**Homo sapiens ZNF101 (Zinc finger protein 101)**

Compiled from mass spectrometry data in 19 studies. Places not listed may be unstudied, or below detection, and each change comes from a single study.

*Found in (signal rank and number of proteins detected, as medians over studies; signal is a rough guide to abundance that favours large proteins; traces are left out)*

- embryonic stem cells  rank 4700 of 6900 (1 study)
- trophectoderm-like cells  rank 5500 of 8600 (1 study)
- NCI-H660 cells  rank 6100 of 9500 (1 study)

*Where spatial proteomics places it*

- high-density nucleosol, including ribosome  HCC827 cells, MCF7 cells, NCI-H322 cells, U251 cells
- nucleus  NCI-H1568 cells, NCI-H1975 cells, NCI-H2009 cells, NCI-H727 cells

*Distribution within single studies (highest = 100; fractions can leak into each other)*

- MCF7 cells 100, HCC70 cells 77, LCC2 cells 65, SK-BR-3 cells 59, down to HCC1569 cells 35
- DND-41 cells 100, HPB-ALL cells 65, PF-382 cells 63, KOPN-8 cells 56, down to ALL-PO cells 20
- T47D cells mitochondria 100, MCF-12F cells mitochondria 12, MDA-MB-231 cells mitochondria 6

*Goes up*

- human HCT-116 colon cancer cells; CB039 (24 h) vs DMSO: 2.3× (n=4)
- early-stage non-small cell lung cancer tumours; large cell neuroendocrine carcinoma vs adenocarcinoma: 1.5× (n=10)
- human SU-DHL-6 diffuse large B cell lymphoma cells; DOT1L inhibitor plus EZH2 inhibitor vs DMSO: 1.5× (n=4)

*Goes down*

- human HEK cells with inducible His-tagged SPG7; doxycycline-induced SPG7 E409Q vs uninduced (DMSO): 1.5× (n=5)
- human HEK293T cells; ATP5PD knockout vs wild type: quantified only in wild type (n=3)
- induced hepatocytes differentiated from human iPSCs in culture vs human induced pluripotent stem cells; induced hepatocytes vs iPSCs, both control: quantified only in iPSC control (n=5)
- human induced pluripotent stem cells 201B7 vs human dermal fibroblasts HDF1388 in culture; iPSC 201B7 vs parental dermal fibroblasts: 2× (n=3)
- human KOLF2.1J iPSCs differentiated into neurons in culture; day 3 of neuronal differentiation vs undifferentiated iPSCs: 2.4× (n=5)
- human OCI-Ly18 diffuse large B cell lymphoma cells; DOT1L inhibitor plus EZH2 inhibitor vs DMSO: 1.7× (n=4)
- human OCI-Ly8 diffuse large B cell lymphoma cells; DOT1L inhibitor plus EZH2 inhibitor vs DMSO: 1.6× (n=4)

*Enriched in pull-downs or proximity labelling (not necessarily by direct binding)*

- His6-tagged bait pull-downs on m-IMAC columns from human MCF-7 cell lysate; His6-Max pull-down vs His6-GFP control pull-down: 4.5× (n=3, technical repeats)

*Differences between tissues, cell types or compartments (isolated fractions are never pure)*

- Homo sapiens CD4+ T cells; nucleus vs cytosol, resting cells: 1.8× higher (n=3)

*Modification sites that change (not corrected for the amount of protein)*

- S152 phosphorylation (Q8IZC7): human pancreatic ductal adenocarcinoma cells; copanlisib (24 h) vs vehicle control (24 h): 2× lower (n=3)
- S152 phosphorylation (Q8IZC7): human pancreatic ductal adenocarcinoma cells; copanlisib plus subasumstat (24 h) vs vehicle control (24 h): 1.9× lower (n=3)